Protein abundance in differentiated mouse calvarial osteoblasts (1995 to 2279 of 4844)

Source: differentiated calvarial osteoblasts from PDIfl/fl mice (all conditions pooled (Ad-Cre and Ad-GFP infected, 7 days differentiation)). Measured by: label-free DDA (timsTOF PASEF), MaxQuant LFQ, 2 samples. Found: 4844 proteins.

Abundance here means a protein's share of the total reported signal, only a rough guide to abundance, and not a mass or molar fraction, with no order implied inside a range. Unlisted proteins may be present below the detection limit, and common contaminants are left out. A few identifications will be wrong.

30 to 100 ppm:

| gene name | description |
| --- | --- |
| Aak1 | AP2-associated protein kinase 1 |
| Aarsd1 | Alanyl-tRNA editing protein Aarsd1 |
| Abat | 4-aminobutyrate aminotransferase, mitochondrial |
| Abcf3 | ATP-binding cassette sub-family F member 3 |
| Acyp1 | Acylphosphatase-1 |
| Alad | Delta-aminolevulinic acid dehydratase |
| Ap1g1 | AP-1 complex subunit gamma-1 |
| Apoo | MICOS complex subunit Mic26 |
| Apool | MICOS complex subunit Mic27 |
| Appl1 | DCC-interacting protein 13-alpha |
| Arpin | Arpin |
| Arxes2/Arxes1 | Adipocyte-related X-chromosome expressed sequence 2 |
| Atp2b4 | Plasma membrane calcium-transporting ATPase 4 |
| Atp6v1f | V-type proton ATPase subunit F |
| Atp6v1h | V-type proton ATPase subunit H |
| B3glct | Beta-1,3-glucosyltransferase |
| Babam1 | BRISC and BRCA1-A complex member 1 |
| Babam2 | BRISC and BRCA1-A complex member 2 |
| Bag1 | BAG family molecular chaperone regulator 1 |
| Bet1 | BET1 homolog |
| Blvra | Biliverdin reductase A |
| Brk1 | Protein BRICK1 |
| Bzw2 | eIF5-mimic protein 1 |
| Cab39 | Calcium-binding protein 39 |
| Cand2 | Cullin-associated NEDD8-dissociated protein 2 |
| Carm1 | Histone-arginine methyltransferase CARM1 |
| Cav2 | Caveolin-2 |
| Ccar2 | Cell cycle and apoptosis regulator protein 2 |
| Ccdc102a | Coiled-coil domain-containing protein 102A |
| Ccnd2 | G1/S-specific cyclin-D2 |
| Ccs | Copper chaperone for superoxide dismutase |
| Cdc23 | Cell division cycle protein 23 homolog |
| Cdc42ep1 | Cdc42 effector protein 1 |
| Cdh11 | Cadherin-11 |
| Cdh2 | Cadherin-2 |
| Cdk5 | Cyclin-dependent kinase 5 |
| Cdkn1a | Cyclin-dependent kinase inhibitor 1 |
| Cfap418 | Cilia- and flagella-associated protein 418 |
| Chchd6 | MICOS complex subunit Mic25 |
| Ciapin1 | Anamorsin |
| Ckap5 | Cytoskeleton-associated protein 5 |
| Clasp2 | CLIP-associating protein 2 |
| Clptm1 | Putative lipid scramblase CLPTM1 |
| Clybl | Citramalyl-CoA lyase, mitochondrial |
| Cnrip1 | CB1 cannabinoid receptor-interacting protein 1 |
| Col8a1 | Collagen alpha-1(VIII) chain |
| Commd10 | COMM domain-containing protein 10 |
| Commd3 | COMM domain-containing protein 3 |
| Commd4 | COMM domain-containing protein 4 |
| Commd5 | COMM domain-containing protein 5 |
| Commd6 | COMM domain-containing protein 6 |
| Commd8 | COMM domain-containing protein 8 |
| Coq7 | NADPH-dependent 3-demethoxyubiquinone 3-hydroxylase, mitochondrial |
| Cr1l | Complement component receptor 1-like protein |
| Crabp1 | Cellular retinoic acid-binding protein 1 |
| Creld1 | Protein disulfide isomerase Creld1 |
| Cstf1 | Cleavage stimulation factor subunit 1 |
| Cstf3 | Cleavage stimulation factor subunit 3 |
| Ctps2 | CTP synthase 2 |
| Ctsk | Cathepsin K |
| Cul1 | Cullin-1 |
| Cul3 | Cullin-3 |
| Dab2 | Disabled homolog 2 |
| Dbt | Lipoamide acyltransferase component of branched-chain alpha-keto acid dehydrogenase complex, mitochondrial |
| Dcaf7 | DDB1- and CUL4-associated factor 7 |
| Dcaf8 | DDB1- and CUL4-associated factor 8 |
| Dctn6 | Dynactin subunit 6 |
| Ddx21 | Nucleolar RNA helicase 2 |
| Ddx39a | ATP-dependent RNA helicase DDX39A |
| Dek | Protein DEK |
| Dhfr | Dihydrofolate reductase |
| Dhrs4 | Dehydrogenase/reductase SDR family member 4 |
| Dhx29 | ATP-dependent RNA helicase DHX29 |
| Dlg1 | Disks large homolog 1 |
| Dnm1 | Dynamin-1 |
| Dock4 | Dedicator of cytokinesis protein 4 |
| Dock5 | Dedicator of cytokinesis protein 5 |
| Dpm3 | Dolichol-phosphate mannosyltransferase subunit 3 |
| Ebf2/Ebf1/Ebf3 | Transcription factor COE2 |
| Ebp | 3-beta-hydroxysteroid-Delta(8),Delta(7)-isomerase |
| Ecm1 | Extracellular matrix protein 1 |
| Efnb1 | Ephrin-B1 |
| Eif2b5 | Translation initiation factor eIF2B subunit epsilon |
| Emc2 | ER membrane protein complex subunit 2 |
| Emc7 | Endoplasmic reticulum membrane protein complex subunit 7 |
| Emc8 | ER membrane protein complex subunit 8 |
| Emp2 | Epithelial membrane protein 2 |
| Epm2aip1 | EPM2A-interacting protein 1 |
| Erbin | Erbin |
| Fndc3a | Fibronectin type-III domain-containing protein 3A |
| Fndc3b | Fibronectin type III domain-containing protein 3B |
| Fntb | Protein farnesyltransferase subunit beta |
| Fstl1 | Follistatin-related protein 1 |
| Galk2 | N-acetylgalactosamine kinase |
| Gamt | Guanidinoacetate N-methyltransferase |
| Gar1 | H/ACA ribonucleoprotein complex subunit 1 |
| Gcc2 | GRIP and coiled-coil domain-containing protein 2 |
| Gfm1 | Elongation factor G, mitochondrial |
| Ghitm | Growth hormone-inducible transmembrane protein |
| Gigyf2 | GRB10-interacting GYF protein 2 |
| Gla | Alpha-galactosidase A |
| Glt8d1 | Glycosyltransferase 8 domain-containing protein 1 |
| Gnl1 | Guanine nucleotide-binding protein-like 1 |
| Golph3 | Golgi phosphoprotein 3 |
| Grwd1 | Glutamate-rich WD repeat-containing protein 1 |
| Gsk3a | Glycogen synthase kinase-3 alpha |
| Gtpbp1 | GTP-binding protein 1 |
| Gys1 | Glycogen [starch] synthase, muscle |
| H2-K1/H2-D1 | H-2 class I histocompatibility antigen, K-B alpha chain |
| Hbs1l | HBS1-like protein |
| Hddc2 | 5'-deoxynucleotidase HDDC2 |
| Hectd1 | E3 ubiquitin-protein ligase HECTD1 |
| Hibch | 3-hydroxyisobutyryl-CoA hydrolase, mitochondrial |
| Hint2 | Adenosine 5'-monophosphoramidase HINT2 |
| Hip1 | Huntingtin-interacting protein 1 |
| Hs1bp3 | HCLS1-binding protein 3 |
| Htatip2 | Protein HTATIP2 |
| Htra2 | Serine protease HTRA2, mitochondrial |
| Ifitm2 | Interferon-induced transmembrane protein 2 |
| Ift22 | Intraflagellar transport protein 22 homolog |
| Igbp1 | Immunoglobulin-binding protein 1 |
| Impdh2 | Inosine-5'-monophosphate dehydrogenase 2 |
| Isg15 | Ubiquitin-like protein ISG15 |
| Islr | Immunoglobulin superfamily containing leucine-rich repeat protein |
| Itga3 | Integrin alpha-3 |
| Itm2c | Integral membrane protein 2C |
| Jak1 | Tyrosine-protein kinase JAK1 |
| Kdelr1 | ER lumen protein-retaining receptor 1 |
| Kdsr | 3-ketodihydrosphingosine reductase |
| Letm1 | Mitochondrial proton/calcium exchanger protein |
| Lmod1 | Leiomodin-1 |
| Lrrc47 | Leucine-rich repeat-containing protein 47 |
| Magohb/Magoh | Protein mago nashi homolog 2 |
| Map1b | Microtubule-associated protein 1B |
| Map1lc3b | Microtubule-associated protein 1 light chain 3 beta |
| Map1s | Microtubule-associated protein 1S |
| Map2k1 | Dual specificity mitogen-activated protein kinase kinase 1 |
| Mapkapk2 | MAP kinase-activated protein kinase 2 |
| Mapre2 | Microtubule-associated protein RP/EB family member 2 |
| Mapre3 | Microtubule-associated protein RP/EB family member 3 |
| Mark2 | Serine/threonine-protein kinase MARK2 |
| Mcat | Malonyl-CoA-acyl carrier protein transacylase, mitochondrial |
| Mcm3 | DNA replication licensing factor MCM3 |
| Mcm6 | DNA replication licensing factor MCM6 |
| Mcu | Calcium uniporter protein, mitochondrial |
| Mdp1 | Magnesium-dependent phosphatase 1 |
| Med23 | Mediator of RNA polymerase II transcription subunit 23 |
| Metap1 | Methionine aminopeptidase 1 |
| Mgat1 | Alpha-1,3-mannosyl-glycoprotein 2-beta-N-acetylglucosaminyltransferase |
| Mogs | Mannosyl-oligosaccharide glucosidase |
| Mon2 | Protein MON2 homolog |
| Mtrex | Exosome RNA helicase MTR4 |
| Myef2 | Myelin expression factor 2 |
| Myo18a | Unconventional myosin-XVIIIa |
| Myo6 | Unconventional myosin-VI |
| Myo9b | Unconventional myosin-IXb |
| Naa10 | N-alpha-acetyltransferase 10 |
| Ndufa7 | NADH dehydrogenase [ubiquinone] 1 alpha subcomplex subunit 7 |
| Nfatc4 | Nuclear factor of activated T-cells, cytoplasmic 4 |
| Nhp2 | H/ACA ribonucleoprotein complex subunit 2 |
| Niban1 | Protein Niban 1 |
| Nipsnap1 | Protein NipSnap homolog 1 |
| Nisch | Nischarin |
| Nol3 | Nucleolar protein 3 |
| Nop2 | 28S rRNA (cytosine-C(5))-methyltransferase |
| Npr2 | Atrial natriuretic peptide receptor 2 |
| Nsun2 | RNA cytosine C(5)-methyltransferase NSUN2 |
| Nub1 | NEDD8 ultimate buster 1 |
| Nudt4 | Diphosphoinositol polyphosphate phosphohydrolase 2 |
| Nup214 | Nuclear pore complex protein Nup214 |
| Nup43 | Nucleoporin Nup43 |
| Ocrl | Inositol polyphosphate 5-phosphatase OCRL |
| Odr4 | Protein odr-4 homolog |
| P4ha3 | Prolyl 4-hydroxylase subunit alpha-3 |
| Palm | Paralemmin-1 |
| Pawr | PRKC apoptosis WT1 regulator protein |
| Pccb | Propionyl-CoA carboxylase beta chain, mitochondrial |
| Pcyt1a | Choline-phosphate cytidylyltransferase A |
| Pdlim4 | PDZ and LIM domain protein 4 |
| Phf5a | PHD finger-like domain-containing protein 5A |
| Pigs | GPI-anchor transamidase component PIGS |
| Pip4p2 | Type 2 phosphatidylinositol 4,5-bisphosphate 4-phosphatase |
| Pla2g4a | Cytosolic phospholipase A2 |
| Plcb3 | 1-phosphatidylinositol 4,5-bisphosphate phosphodiesterase beta-3 |
| Pml | Protein PML |
| Pmpca | Mitochondrial-processing peptidase subunit alpha |
| Poglut1 | Protein O-glucosyltransferase 1 |
| Poglut2 | Protein O-glucosyltransferase 2 |
| Poldip2 | Polymerase delta-interacting protein 2 |
| Ppa2 | Inorganic pyrophosphatase 2, mitochondrial |
| Ppm1a | Protein phosphatase 1A |
| Ppp1r11 | E3 ubiquitin-protein ligase PPP1R11 |
| Ppp3ca | Protein phosphatase 3 catalytic subunit alpha |
| Prkag1 | 5'-AMP-activated protein kinase subunit gamma-1 |
| Prkg1 | cGMP-dependent protein kinase 1 |
| Prps2 | Ribose-phosphate pyrophosphokinase 2 |
| Prpsap1 | Phosphoribosyl pyrophosphate synthase-associated protein 1 |
| Prrx2 | Paired mesoderm homeobox protein 2 |
| Prune1 | Exopolyphosphatase PRUNE1 |
| Prxl2b | Prostamide/prostaglandin F synthase |
| Psip1 | PC4 and SFRS1-interacting protein |
| Psmd10 | 26S proteasome non-ATPase regulatory subunit 10 |
| Ptdss1 | Phosphatidylserine synthase 1 |
| Ptpn9 | Tyrosine-protein phosphatase non-receptor type 9 |
| Qsox2 | Sulfhydryl oxidase 2 |
| Rab35 | Ras-related protein Rab-35 |
| Rabep1 | Rab GTPase-binding effector protein 1 |
| Rabgap1 | Rab GTPase-activating protein 1 |
| Rad50 | DNA repair protein RAD50 |
| Ranbp2 | E3 SUMO-protein ligase RanBP2 |
| Raver1 | Ribonucleoprotein PTB-binding 1 |
| Rbfox2/Rbfox1 | RNA binding protein fox-1 homolog 2 |
| Rbm25 | RNA-binding protein 25 |
| Rbms2 | RNA-binding motif, single-stranded-interacting protein 2 |
| Rdh11 | Retinol dehydrogenase 11 |
| Ric8a | Chaperone Ric-8A |
| Rnf121 | E3 ubiquitin ligase Rnf121 |
| Rpa2 | Replication protein A 32 kDa subunit |
| Rpp40 | Ribonuclease P protein subunit p40 |
| Rraga/Rragb | Ras-related GTP-binding protein A |
| Rragc | Ras-related GTP-binding protein C |
| Sart3 | Spliceosome associated factor 3, U4/U6 recycling protein |
| Sash1 | SAM and SH3 domain-containing protein 1 |
| Scamp1 | Secretory carrier-associated membrane protein 1 |
| Scyl1 | N-terminal kinase-like protein |
| Sec16a | Protein transport protein Sec16A |
| Sec23b | Protein transport protein Sec23B |
| Sf3a2 | Splicing factor 3A subunit 2 |
| Sh3kbp1 | SH3 domain-containing kinase-binding protein 1 |
| Slc12a4 | Solute carrier family 12 member 4 |
| Slc16a1 | Monocarboxylate transporter 1 |
| Slc1a4 | Neutral amino acid transporter A |
| Slc35a2 | UDP-galactose translocator |
| Slc35b2 | Adenosine 3'-phospho 5'-phosphosulfate transporter 1 |
| Slc38a10 | Solute carrier family 38 member 10 |
| Slc39a7 | Zinc transporter SLC39A7 |
| Slc44a2 | Choline transporter-like protein 2 |
| Slc9a1 | Sodium/hydrogen exchanger 1 |
| Smarca5 | SWI/SNF-related matrix-associated actin-dependent regulator of chromatin subfamily A member 5 |
| Smchd1 | Structural maintenance of chromosomes flexible hinge domain-containing protein 1 |
| Smu1 | WD40 repeat-containing protein SMU1 |
| Snap47 | Synaptosomal-associated protein 47 |
| Snrnp40 | U5 small nuclear ribonucleoprotein 40 kDa protein |
| Sntb2 | Beta-2-syntrophin |
| Sptlc2 | Serine palmitoyltransferase 2 |
| Strn | Striatin |
| Sumf2 | Inactive C-alpha-formylglycine-generating enzyme 2 |
| Sumo1 | Small ubiquitin-related modifier 1 |
| Supt16h | FACT complex subunit SPT16 |
| Sypl1 | Synaptophysin-like protein 1 |
| Tapbp | Tapasin |
| Tbc1d15 | TBC1 domain family member 15 |
| Tgfb1i1 | Transforming growth factor beta-1-induced transcript 1 protein |
| Thnsl2 | Threonine synthase-like 2 |
| Thoc1 | THO complex subunit 1 |
| Thoc2 | THO complex subunit 2 |
| Tial1 | Nucleolysin TIAR |
| Timp2 | Metalloproteinase inhibitor 2 |
| Tmem214 | Transmembrane protein 214 |
| Tmx4 | Thioredoxin-related transmembrane protein 4 |
| Tra2a | Transformer-2 protein homolog alpha |
| Trappc4 | Trafficking protein particle complex subunit 4 |
| Trip10 | Cdc42-interacting protein 4 |
| Tsc22d4 | TSC22 domain family protein 4 |
| Tsfm | Elongation factor Ts, mitochondrial |
| Tubg1/Tubg2 | Tubulin gamma-1 chain |
| Twf2 | Twinfilin-2 |
| Txlna | Alpha-taxilin |
| Ublcp1 | Ubiquitin-like domain-containing CTD phosphatase 1 |
| Uchl5 | Ubiquitin carboxyl-terminal hydrolase isozyme L5 |
| Ufl1 | E3 UFM1-protein ligase 1 |
| Usp4 | Ubiquitin carboxyl-terminal hydrolase 4 |
| Utp20 | Small subunit processome component 20 homolog |
| Vamp5 | Vesicle-associated membrane protein 5 |
| Vcam1 | Vascular cell adhesion protein 1 |
| Vps36 | Vacuolar protein-sorting-associated protein 36 |
| Washc2 | WASH complex subunit 2 |
| Washc5 | WASH complex subunit 5 |
| Wbp2 | WW domain-binding protein 2 |
| Wdr11 | WD repeat-containing protein 11 |
| Wdr26 | WD repeat-containing protein 26 |
| Xpot | Exportin-T |
| Yif1a | Protein YIF1A |
| Ythdf2 | YTH domain-containing family protein 2 |
| Zfpl1 | Zinc finger protein-like 1 |